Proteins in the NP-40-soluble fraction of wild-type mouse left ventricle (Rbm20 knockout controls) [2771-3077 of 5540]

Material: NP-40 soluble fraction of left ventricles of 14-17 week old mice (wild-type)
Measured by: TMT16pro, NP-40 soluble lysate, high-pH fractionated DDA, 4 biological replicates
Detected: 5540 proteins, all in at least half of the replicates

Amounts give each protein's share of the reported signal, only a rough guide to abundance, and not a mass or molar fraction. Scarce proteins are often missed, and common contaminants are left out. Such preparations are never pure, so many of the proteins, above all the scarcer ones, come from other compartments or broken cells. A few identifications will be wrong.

Rank	Gene	Protein name	Abundance (ppm)	Known location
2771	Acot1	Acyl-coenzyme A thioesterase 1	33	cytoplasm and cytosol
2772	Clcn7	H(+)/Cl(-) exchange transporter 7	33	lysosome
2773	Micall1	MICAL-like protein 1	33	recycling endosome membrane and late endosome membrane
2774	Wdr45b	WD repeat domain phosphoinositide-interacting protein 3	33	preautophagosomal structure and lysosome
2775	Pin4	Peptidyl-prolyl cis-trans isomerase NIMA-interacting 4	33	nucleus and nucleolus
2776	Tia1	Cytotoxic granule associated RNA binding protein TIA1	33	nucleus and cytoplasm
2777	Nptn	Neuroplastin	33	cell membrane and postsynaptic density
2778	Atp5pf	ATP synthase peripheral stalk subunit F6, mitochondrial	33	mitochondrion
2779	Tp53bp1	TP53-binding protein 1	33	nucleus and chromosome
2780	Tpd52	Tumor protein D52	33	
2781	Map3k20	Mitogen-activated protein kinase kinase kinase 20	33	cytoplasm and nucleus
2782	Nufip2	FMR1-interacting protein NUFIP2	33	nucleus and cytoplasm
2783	Urod	Uroporphyrinogen decarboxylase	33	cytoplasm and cytosol
2784	Nasp	Nuclear autoantigenic sperm protein	33	cytoplasm and nucleus
2785	Kif3a	Kinesin-like protein KIF3A	33	cytoplasm and cytoskeleton
2786	Kifc3	Kinesin-like protein KIFC3	33	cytoplasm and cytoskeleton
2787	Gorasp2	Golgi reassembly-stacking protein 2	33	Golgi and endoplasmic reticulum
2788	Sbf2	Myotubularin-related protein 13	33	cytoplasm and perinuclear region
2789	Akap8	A-kinase anchor protein 8	33	nucleus and nucleolus
2790	Clic1	Chloride intracellular channel protein 1	33	nucleus and cytoplasm
2791	Cpsf2	Cleavage and polyadenylation specificity factor subunit 2	32	nucleus
2792	Dyrk1a	Dual specificity tyrosine-phosphorylation-regulated kinase 1A	32	nucleus
2793	Bche	Cholinesterase	32	secreted
2794	Psmg1	Proteasome assembly chaperone 1	32	cytoplasm and endoplasmic reticulum
2795	Cyp4b1	Cytochrome P450 4B1	32	endoplasmic reticulum and microsome membrane
2796	Pfas	Phosphoribosylformylglycinamidine synthase	32	cytoplasm
2797	Cavin3	Caveolae-associated protein 3	32	cytoplasm and cytosol
2798	Dock7	Dedicator of cytokinesis protein 7	32	cell projection and axon
2799	Art1	GPI-linked NAD(P)(+)--arginine ADP-ribosyltransferase 1	32	sarcoplasmic reticulum membrane
2800	Ddt	D-dopachrome decarboxylase	32	cytoplasm
2801	Fcsk	L-fucose kinase	32	
2802	Arl3	ADP-ribosylation factor-like protein 3	32	Golgi and cytoplasm
2803	Armc10	Armadillo repeat-containing protein 10	32	endoplasmic reticulum and mitochondrion
2804	Gga1	ADP-ribosylation factor-binding protein GGA1	32	Golgi and endosome membrane
2805	Parl	Presenilin-associated rhomboid-like protein, mitochondrial	32	mitochondrion and nucleus
2806	Actr10	Actin-related protein 10	32	cytoplasm and cytoskeleton
2807	Dnaaf10	Dynein axonemal assembly factor 10	32	dynein axonemal particle
2808	Mtch1	Mitochondrial carrier homolog 1	32	mitochondrion
2809	Rragd	Ras-related GTP-binding protein D	32	cytoplasm and nucleus
2810	Phkg1	Phosphorylase b kinase gamma catalytic chain, skeletal muscle/heart isoform	32	
2811	Samd4a	Protein Smaug homolog 1	32	cytoplasm and cell projection
2812	Igbp1	Immunoglobulin-binding protein 1	32	cytoplasm
2813	Hspa14	Heat shock 70 kDa protein 14	32	cytoplasm and cytosol
2814	Tmem143	Transmembrane protein 143	32	membrane
2815	Pcm1	Pericentriolar material 1 protein	32	cytoplasm and cytoskeleton
2816	Tnik	Traf2 and NCK-interacting protein kinase	32	nucleus and cytoplasm
2817	Polg	DNA polymerase subunit gamma-1	32	mitochondrion
2818	Snrpa1	U2 small nuclear ribonucleoprotein A'	32	nucleus
2819	Heatr3	HEAT repeat-containing protein 3	32	
2820	Pdha2	Pyruvate dehydrogenase E1 component subunit alpha, testis-specific form, mitochondrial	32	mitochondrion
2821	H2ax	Histone H2AX	32	nucleus and chromosome
2822	Rabgap1l	Rab GTPase-activating protein 1-like	32	early endosome and Golgi
2823	Apcs	Serum amyloid P-component	32	secreted
2824	Mtmr12	Myotubularin-related protein 12	32	cytoplasm and sarcoplasmic reticulum
2825	Cdc16	Cell division cycle protein 16 homolog	32	
2826	Cygb	Cytoglobin	32	cytoplasm and nucleus
2827	Mlec	Malectin	32	endoplasmic reticulum
2828	Aqp1	Aquaporin-1	32	cell membrane
2829	Faf2	FAS-associated factor 2	32	cytoplasm and lipid droplet
2830	Wdr5	WD repeat-containing protein 5	32	nucleus
2831	Snx3	Sorting nexin-3	32	early endosome and cytoplasmic vesicle
2832	Vps4a	Vacuolar protein sorting-associated protein 4A	32	late endosome membrane and midbody
2833	Sema4b	Semaphorin-4B	32	membrane
2834	Rbm10	RNA-binding protein 10	32	nucleus
2835	Qki	KH domain-containing RNA-binding protein QKI	32	cytoplasm and nucleus
2836	Maip1	m-AAA protease-interacting protein 1, mitochondrial	32	mitochondrion
2837	Sbk2	Serine/threonine-protein kinase SBK2	32	
2838	Dmxl2	DmX-like protein 2	32	cytoplasmic vesicle and secretory vesicle
2839	Rbsn	Rabenosyn-5	32	cell membrane and early endosome membrane
2840	Ptbp3	Polypyrimidine tract-binding protein 3	31	
2841	Mtr	Methionine synthase	31	cytoplasm
2842	Cstf1	Cleavage stimulation factor subunit 1	31	nucleus
2843	Oard1	ADP-ribose glycohydrolase OARD1	31	nucleus and nucleoplasm
2844	Serf2	Small EDRK-rich factor 2	31	
2845	Mib2	E3 ubiquitin-protein ligase MIB2	31	cytoplasm and endosome
2846	Prorp	Mitochondrial ribonuclease P catalytic subunit	31	mitochondrion
2847	Plod3	Multifunctional procollagen lysine hydroxylase and glycosyltransferase LH3	31	rough endoplasmic reticulum and endoplasmic reticulum
2848	Tbce	Tubulin-specific chaperone E	31	cytoplasm and cytoskeleton
2849	Rbm20	RNA-binding protein 20	31	nucleus and cytoplasm
2850	Pbxip1	Pre-B-cell leukemia transcription factor-interacting protein 1	31	cytoplasm and cytoskeleton
2851	Aarsd1	Alanyl-tRNA editing protein Aarsd1	31	cytoplasm
2852	Anp32a	Acidic leucine-rich nuclear phosphoprotein 32 family member A	31	nucleus and cytoplasm
2853	Pam16	Mitochondrial import inner membrane translocase subunit TIM16	31	mitochondrion
2854	Cdc42bpa	Serine/threonine-protein kinase MRCK alpha	31	cytoplasm and cell projection
2855	Psma5	Proteasome subunit alpha type-5	31	cytoplasm and nucleus
2856	Riox2	Ribosomal oxygenase 2	31	nucleus and nucleolus
2857	Ap3s2	AP-3 complex subunit sigma-2	31	Golgi and cytoplasmic vesicle membrane
2858	Sdsl	Serine dehydratase-like	31	
2859	Sparcl1	SPARC-like protein 1	31	secreted and extracellular space
2860	Mtmr2	Phosphatidylinositol-3,5-bisphosphate 3-phosphatase MTMR2	31	cytoplasm and early endosome membrane
2861	Srrm2	Serine/arginine repetitive matrix protein 2	31	nucleus
2862	Map2k6	Dual specificity mitogen-activated protein kinase kinase 6	31	nucleus and cytoplasm
2863	Hmox2	Heme oxygenase 2	31	microsome membrane and endoplasmic reticulum
2864	Hdac6	Protein deacetylase HDAC6	31	cytoplasm and cytoskeleton
2865	Eftud2	116 kDa U5 small nuclear ribonucleoprotein component	31	nucleus
2866	U2af1	Splicing factor U2AF 35 kDa subunit	31	nucleus
2867	Taok3	Serine/threonine-protein kinase TAO3	31	cytoplasm and cell membrane
2868	Rilp	Rab-interacting lysosomal protein	31	late endosome membrane and lysosome
2869	Tnpo3	Transportin-3	31	nucleus and cytoplasm
2870	Acyp1	Acylphosphatase-1	31	
2871	Cox7c	Cytochrome c oxidase subunit 7C, mitochondrial	31	mitochondrion
2872	Snrpa	U1 small nuclear ribonucleoprotein A	31	nucleus
2873	Mrps17	Small ribosomal subunit protein uS17m	31	mitochondrion
2874	P01728	Immunoglobulin lambda variable 2	31	
2875	Ankle2	Ankyrin repeat and LEM domain-containing protein 2	31	endoplasmic reticulum
2876	Lclat1	Lysocardiolipin acyltransferase 1	31	endoplasmic reticulum
2877	Aldh16a1	Aldehyde dehydrogenase family 16 member A1	31	
2878	Ufsp2	Ufm1-specific protease 2	31	endoplasmic reticulum and cytoplasm
2879	Nudt5	ADP-sugar pyrophosphatase	31	nucleus
2880	Arhgap18	Rho GTPase-activating protein 18	31	cytoplasm
2881	Noa1	Nitric oxide-associated protein 1	31	mitochondrion
2882	Cyb5b	Cytochrome b5 type B	31	mitochondrion
2883	Uhrf1bp1	UHRF1 (ICBP90)-binding protein 1	31	
2884	Jmjd6	Bifunctional arginine demethylase and lysyl-hydroxylase JMJD6	31	nucleus and nucleoplasm
2885	Steap3	Metalloreductase STEAP3	31	endosome membrane
2886	Cd163	Scavenger receptor cysteine-rich type 1 protein M130	31	secreted and cell membrane
2887	Maged1	Melanoma-associated antigen D1	30	nucleus and cytoplasm
2888	Rbl2	Retinoblastoma-like protein 2	30	nucleus
2889	Sntb2	Beta-2-syntrophin	30	membrane and cytoplasmic vesicle
2890	Ptpn6	Tyrosine-protein phosphatase non-receptor type 6	30	cytoplasm and nucleus
2891	Dus3l	tRNA-dihydrouridine(47) synthase [NAD(P)(+)]-like	30	
2892	Pgrmc2	Membrane-associated progesterone receptor component 2	30	membrane and nucleus
2893	Ago1	Protein argonaute-1	30	cytoplasm and p-body
2894	Mtmr6	Phosphatidylinositol-3,5-bisphosphate 3-phosphatase MTMR6	30	cytoplasm and endoplasmic reticulum
2895	Akr1c14	3-alpha-hydroxysteroid dehydrogenase type 1	30	
2896	Cc2d1a	Coiled-coil and C2 domain-containing protein 1A	30	cytoplasm and nucleus
2897	Mrps2	Small ribosomal subunit protein uS2m	30	mitochondrion
2898	Mgam	Maltase-glucoamylase	30	
2899	Kif3b	Kinesin-like protein KIF3B	30	cytoplasm and cytoskeleton
2900	Rab8b	Ras-related protein Rab-8B	30	cell membrane and cytoplasmic vesicle
2901	Dnajc25	DnaJ homolog subfamily C member 25	30	membrane
2902	Ubr5	E3 ubiquitin-protein ligase UBR5	30	nucleus and cytoplasm
2903	Ghitm	Growth hormone-inducible transmembrane protein	30	mitochondrion
2904	Sh2d4a	SH2 domain-containing protein 4A	30	cytoplasm
2905	Arhgef6	Rho guanine nucleotide exchange factor 6	30	cell projection and lamellipodium
2906	Mrps6	Small ribosomal subunit protein bS6m	30	mitochondrion
2907	Sec61b	Protein transport protein Sec61 subunit beta	30	endoplasmic reticulum
2908	Cirbp	Cold-inducible RNA-binding protein	30	nucleus and nucleoplasm
2909	Cnot10	CCR4-NOT transcription complex subunit 10	30	cytoplasm and nucleus
2910	Nup98	Nuclear pore complex protein Nup98-Nup96	30	nucleus and nuclear pore complex
2911	Hexb	Beta-hexosaminidase subunit beta	30	lysosome and cytoplasmic vesicle
2912	Isoc2a	Isochorismatase domain-containing protein 2A	30	cytoplasm and nucleus
2913	Pik3cb	Phosphatidylinositol 4,5-bisphosphate 3-kinase catalytic subunit beta isoform	30	cytoplasm and nucleus
2914	Pf4	Platelet factor 4	30	secreted
2915	Tubb1	Tubulin beta-1 chain	30	cytoplasm and cytoskeleton
2916	Larp1b	La ribonucleoprotein 1B	30	
2917	Rnf14	E3 ubiquitin-protein ligase RNF14	30	cytoplasm and nucleus
2918	Esam	Endothelial cell-selective adhesion molecule	30	cell junction and adherens junction
2919	Actr1a	Alpha-centractin	30	cytoplasm and cytoskeleton
2920	Supt16h	FACT complex subunit SPT16	30	nucleus and chromosome
2921	Maged2	MAGE family member D2	30	
2922	Ppp1r37	Protein phosphatase 1 regulatory subunit 37	30	
2923	Snrk	SNF-related serine/threonine-protein kinase	30	nucleus
2924	Rbbp5	Retinoblastoma-binding protein 5	30	nucleus
2925	Vmp1	Vacuole membrane protein 1	30	endoplasmic reticulum and cell membrane
2926	Luc7l3	Luc7-like protein 3	30	nucleus
2927	Pqbp1	Polyglutamine-binding protein 1	30	nucleus and cytoplasmic granule
2928	F12	Coagulation factor XII	30	secreted
2929	Synj2	Synaptojanin-2	30	cytoplasm and cell membrane
2930	Tpmt	Thiopurine S-methyltransferase	30	cytoplasm
2931	Sf3a2	Splicing factor 3A subunit 2	30	nucleus
2932	Umps	Uridine 5'-monophosphate synthase	29	
2933	Trim56	E3 ubiquitin-protein ligase TRIM56	29	cytoplasm
2934	Ptgs1	Prostaglandin G/H synthase 1	29	microsome membrane and endoplasmic reticulum
2935	Dguok	Deoxyguanosine kinase, mitochondrial	29	mitochondrion and cytoplasm
2936	Snx7	Sorting nexin-7	29	early endosome membrane
2937	Glyr1	Cytokine-like nuclear factor N-PAC	29	nucleus and chromosome
2938	Ifit1	Antiviral innate immune response effector IFIT1	29	cytoplasm
2939	Gng5	Guanine nucleotide-binding protein G(I)/G(S)/G(O) subunit gamma-5	29	cell membrane
2940	Casp8	Caspase-8	29	cytoplasm and nucleus
2941	Cdv3	Protein CDV3	29	cytoplasm
2942	Cttnbp2nl	CTTNBP2 N-terminal-like protein	29	cell projection and lamellipodium
2943	Snrpb	Small nuclear ribonucleoprotein-associated protein B	29	cytoplasm and cytosol
2944	Brox	BRO1 domain-containing protein BROX	29	nucleus
2945	Araf	Serine/threonine-protein kinase A-Raf	29	
2946	Irgm1	Immunity-related GTPase family M protein 1	29	Golgi and cell membrane
2947	Csnk1e	Casein kinase I isoform epsilon	29	cytoplasm and nucleus
2948	Dnajb2	DnaJ homolog subfamily B member 2	29	cytoplasm and nucleus
2949	Abhd18	Protein ABHD18	29	secreted
2950	Armh3	Armadillo-like helical domain-containing protein 3	29	Golgi and cytoplasm
2951	Itgb5	Integrin beta-5	29	cell membrane
2952	Rbck1	RanBP-type and C3HC4-type zinc finger-containing protein 1	29	
2953	Mrm1	rRNA methyltransferase 1, mitochondrial	29	mitochondrion
2954	Supt6h	Transcription elongation factor SPT6	29	nucleus
2955	Creld1	Protein disulfide isomerase Creld1	29	membrane
2956	Ttr	Transthyretin	29	secreted
2957	Mtif3	Translation initiation factor IF-3, mitochondrial	29	mitochondrion
2958	Thnsl2	Threonine synthase-like 2	29	
2959	Lypla1	Acyl-protein thioesterase 1	29	cytoplasm and cell membrane
2960	Hpf1	Histone PARylation factor 1	29	chromosome and nucleus
2961	Angel2	Protein angel homolog 2	29	
2962	S100a6	Protein S100-A6	29	nucleus and cytoplasm
2963	Tppp3	Tubulin polymerization-promoting protein family member 3	29	cytoplasm and cytoskeleton
2964	Rb1cc1	RB1-inducible coiled-coil protein 1	29	nucleus and cytoplasm
2965	Ube2l3	Ubiquitin-conjugating enzyme E2 L3	29	nucleus and cytoplasm
2966	Asb15	Ankyrin repeat and SOCS box protein 15	29	
2967	Yy1	Transcriptional repressor protein YY1	29	nucleus and cytoplasm
2968	Dpp8	Dipeptidyl peptidase 8	29	cytoplasm
2969	Pgam5	Serine/threonine-protein phosphatase PGAM5, mitochondrial	29	mitochondrion
2970	Bin2	Bridging integrator 2	28	cytoplasm and cell projection
2971	Engase	Cytosolic endo-beta-N-acetylglucosaminidase	28	cytoplasm and cytosol
2972	Cpb2	Carboxypeptidase B2	28	secreted
2973	Wdr18	WD repeat-containing protein 18	28	nucleus and nucleolus
2974	C8b	Complement component C8 beta chain	28	secreted and target cell membrane
2975	S100a10	Protein S100-A10	28	
2976	Paf1	RNA polymerase II-associated factor 1 homolog	28	nucleus
2977	Dut	Deoxyuridine 5'-triphosphate nucleotidohydrolase	28	nucleus
2978	Psmb4	Proteasome subunit beta type-4	28	cytoplasm and nucleus
2979	Gbp5	Guanylate-binding protein 5	28	cytoplasmic vesicle membrane and Golgi
2980	Dpp4	Dipeptidyl peptidase 4	28	secreted and cell membrane
2981	Eif2b5	Translation initiation factor eIF2B subunit epsilon	28	cytoplasm and cytosol
2982	Ddx28	Probable ATP-dependent RNA helicase DDX28	28	nucleus and mitochondrion
2983	Actr3b	Actin-related protein 3B	28	cytoplasm and cytoskeleton
2984	Scamp1	Secretory carrier-associated membrane protein 1	28	Golgi and recycling endosome membrane
2985	Ogfod3	2-oxoglutarate and iron-dependent oxygenase domain-containing protein 3	28	membrane
2986	Atl3	Atlastin-3	28	endoplasmic reticulum
2987	Serpine2	Glia-derived nexin	28	secreted and extracellular space
2988	Myo9b	Unconventional myosin-IXb	28	cytoplasm and cell cortex
2989	Mrps14	Small ribosomal subunit protein uS14m	28	mitochondrion
2990	Rpn2	Dolichyl-diphosphooligosaccharide--protein glycosyltransferase subunit 2	28	endoplasmic reticulum
2991	Dhx16	RNA helicase	28	
2992	Nxf1	Nuclear RNA export factor 1	28	nucleus and nucleoplasm
2993	Gnaq	Guanine nucleotide-binding protein G(q) subunit alpha	28	cell membrane and Golgi
2994	Ces2g	Carboxylic ester hydrolase	28	
2995	Dcxr	L-xylulose reductase	28	membrane and apical cell membrane
2996	Arhgap17	Rho GTPase-activating protein 17	28	membrane and cytoplasm
2997	Pcolce	Procollagen C-endopeptidase enhancer 1	28	secreted
2998	Stt3b	Dolichyl-diphosphooligosaccharide--protein glycosyltransferase subunit STT3B	28	endoplasmic reticulum
2999	Eif3k	Eukaryotic translation initiation factor 3 subunit K	28	nucleus and cytoplasm
3000	Pld3	5'-3' exonuclease PLD3	28	endoplasmic reticulum and lysosome
3001	Capns1	Calpain small subunit 1	28	cytoplasm and cell membrane
3002	Arap1	Arf-GAP with Rho-GAP domain, ANK repeat and PH domain-containing protein 1	28	cytoplasm and Golgi
3003	Pdxdc1	Pyridoxal-dependent decarboxylase domain-containing protein 1	28	
3004	Sspn	Sarcospan	28	cell membrane and sarcolemma
3005	Znf326	DBIRD complex subunit ZNF326	28	nucleus
3006	Pars2	Probable proline--tRNA ligase, mitochondrial	28	mitochondrion
3007	Rbm17	Splicing factor 45	28	nucleus
3008	Brap	BRCA1-associated protein	28	cytoplasm
3009	Hacd3	Very-long-chain (3R)-3-hydroxyacyl-CoA dehydratase 3	28	endoplasmic reticulum
3010	Rpl37	Large ribosomal subunit protein eL37	28	cytoplasm
3011	Stx8	Syntaxin-8	28	membrane
3012	Nipsnap3b	Protein NipSnap homolog 3B	28	cytoplasm and cytosol
3013	Znf622	Cytoplasmic 60S subunit biogenesis factor ZNF622	28	cytoplasm and nucleus
3014	Oxa1l	Mitochondrial inner membrane protein OXA1L	28	mitochondrion
3015	Mob2	MOB kinase activator 2	28	nucleus and cytoplasm
3016	Cpsf7	Cleavage and polyadenylation specificity factor subunit 7	28	nucleus and cytoplasm
3017	Galm	Galactose mutarotase	27	cytoplasm
3018	Tagln	Transgelin	27	cytoplasm
3019	Ipo9	Importin-9	27	cytoplasm and nucleus
3020	Ndufv2	NADH dehydrogenase [ubiquinone] flavoprotein 2, mitochondrial	27	mitochondrion
3021	Traf2	TNF receptor-associated factor 2	27	cytoplasm
3022	Cwc27	Spliceosome-associated protein CWC27 homolog	27	nucleus
3023	Pdcd6	Programmed cell death protein 6	27	endoplasmic reticulum and cytoplasmic vesicle
3024	Plekhf2	Pleckstrin homology domain-containing family F member 2	27	early endosome membrane and endoplasmic reticulum
3025	Dpyd	Dihydropyrimidine dehydrogenase [NADP(+)]	27	cytoplasm
3026	Gstt1	Glutathione S-transferase theta-1	27	cytoplasm and nucleus
3027	Pitpnc1	Cytoplasmic phosphatidylinositol transfer protein 1	27	cytoplasm and nucleus
3028	Yes1	Tyrosine-protein kinase Yes	27	cell membrane and cytoplasm
3029	Txndc9	Thioredoxin domain-containing protein 9	27	cytoplasm and nucleus
3030	Selenop	Selenoprotein P	27	secreted
3031	Smarcb1	SWI/SNF-related matrix-associated actin-dependent regulator of chromatin subfamily B member 1	27	nucleus
3032	Fmo5	Flavin-containing monooxygenase 5	27	microsome membrane and endoplasmic reticulum
3033	Mon2	Protein MON2 homolog	27	early endosome membrane
3034	Pik3c2a	Phosphatidylinositol 4-phosphate 3-kinase C2 domain-containing subunit alpha	27	cell membrane and cytoplasmic vesicle
3035	Rer1	Protein RER1	27	Golgi
3036	Ltf	Lactotransferrin	27	secreted and cytoplasmic granule
3037	Tbc1d24	TBC1 domain family member 24	27	cell membrane and cytoplasm
3038	Arl6ip5	PRA1 family protein 3	27	endoplasmic reticulum and cell membrane
3039	Toe1	Target of EGR1 protein 1	27	nucleus and nucleolus
3040	Apoo	MICOS complex subunit Mic26	27	mitochondrion and endoplasmic reticulum
3041	Pdia5	Protein disulfide-isomerase A5	27	endoplasmic reticulum
3042	Hdhd5	Haloacid dehalogenase-like hydrolase domain-containing 5	27	
3043	Sec23b	Protein transport protein Sec23B	27	cytoplasmic vesicle and copii-coated vesicle membrane
3044	Vasp	Vasodilator-stimulated phosphoprotein	27	cytoplasm and cytoskeleton
3045	Calcoco1	Calcium-binding and coiled-coil domain-containing protein 1	27	cytoplasm and nucleus
3046	Anapc5	Anaphase-promoting complex subunit 5	27	nucleus and cytoplasm
3047	Mob4	MOB-like protein phocein	27	cytoplasm and perinuclear region
3048	Ppp2r2d	Serine/threonine-protein phosphatase 2A 55 kDa regulatory subunit B delta isoform	27	cytoplasm
3049	Zfyve1	Zinc finger FYVE domain-containing protein 1	27	Golgi and endoplasmic reticulum
3050	Bcs1l	Mitochondrial chaperone BCS1	27	mitochondrion
3051	Synm	Synemin	27	cytoplasm and cytoskeleton
3052	Eefsec	Selenocysteine-specific elongation factor	27	cytoplasm and nucleus
3053	Mtg1	Mitochondrial ribosome-associated GTPase 1	27	mitochondrion
3054	Cdc73	Parafibromin	27	nucleus
3055	Washc1	WASH complex subunit 1	27	early endosome membrane and recycling endosome membrane
3056	Get4	Golgi to ER traffic protein 4 homolog	27	cytoplasm and cytosol
3057	Ube2z	Ubiquitin-conjugating enzyme E2 Z	27	cytoplasm and nucleus
3058	Dido1	Death-inducer obliterator 1	27	cytoplasm and nucleus
3059	Gna13	Guanine nucleotide-binding protein subunit alpha-13	27	membrane and melanosome
3060	Mpp1	55 kDa erythrocyte membrane protein	27	cell membrane and cell projection
3061	Mrps12	Small ribosomal subunit protein uS12m	26	mitochondrion
3062	Paip1	Polyadenylate-binding protein-interacting protein 1	26	cytoplasm
3063	Rap1b	Ras-related protein Rap-1b	26	cell membrane and cytoplasm
3064	Ist1	IST1 homolog	26	cytoplasmic vesicle and cytoplasm
3065	Fbxo6	F-box only protein 6	26	cytoplasm
3066	Eipr1	EARP and GARP complex-interacting protein 1	26	Golgi
3067	Smad2	Mothers against decapentaplegic homolog 2	26	cytoplasm and nucleus
3068	Osgepl1	tRNA N6-adenosine threonylcarbamoyltransferase, mitochondrial	26	mitochondrion
3069	Arhgap21	Rho GTPase-activating protein 21	26	Golgi and cell junction
3070	Ndufb4	NADH dehydrogenase [ubiquinone] 1 beta subcomplex subunit 4	26	mitochondrion
3071	Chmp6	Charged multivesicular body protein 6	26	endomembrane system and endosome membrane
3072	Eef1b	Elongation factor 1-beta	26	
3073	Crip1	Cysteine-rich protein 1	26	
3074	Nudcd1	NudC domain-containing protein 1	26	cytoplasm and nucleus
3075	Tmx4	Thioredoxin-related transmembrane protein 4	26	nucleus and endoplasmic reticulum
3076	Myh10	Myosin-10	26	cell projection and lamellipodium
3077	Ints4	Integrator complex subunit 4	26	nucleus and cytoplasm